**PA 30:1**

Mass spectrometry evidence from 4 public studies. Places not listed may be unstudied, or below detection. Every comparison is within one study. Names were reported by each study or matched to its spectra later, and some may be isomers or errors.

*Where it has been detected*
  cerebral cortex (Mus musculus); 1 study
  skeletal muscle (Mus musculus); 1 study
  RAW264.7 cells (Mus musculus); 1 study
  CH12 cells (Mus musculus); 1 study
  Neuro2A cells (Mus musculus); 1 study

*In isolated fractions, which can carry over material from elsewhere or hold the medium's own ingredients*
  RAW264.7 cells, dense microsomes (Mus musculus); 1 study
  RAW264.7 cells, mitochondria (Mus musculus); 1 study
  RAW264.7 cells, nucleus (Mus musculus); 1 study
  RAW264.7 cells, plasma membrane (Mus musculus); 1 study

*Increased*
  aged (112 weeks) vs young (8 weeks) — cerebral cortex of male C57BL/6J mice — 1.8x (n=5)